PLEKHA6, Pleckstrin homology domain containing A6, Macaca fascicularis

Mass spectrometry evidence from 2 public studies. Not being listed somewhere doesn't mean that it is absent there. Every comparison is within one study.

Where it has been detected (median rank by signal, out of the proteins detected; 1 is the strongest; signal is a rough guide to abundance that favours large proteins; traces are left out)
cerebral cortex	#2600 of 5300 (1 study)
spinal cord	#3600 of 5200 (1 study)

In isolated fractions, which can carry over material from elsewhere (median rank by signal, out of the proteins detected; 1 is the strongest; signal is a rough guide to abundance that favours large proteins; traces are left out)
cerebral cortex, synaptosomes	#1000 of 7900 (1 study)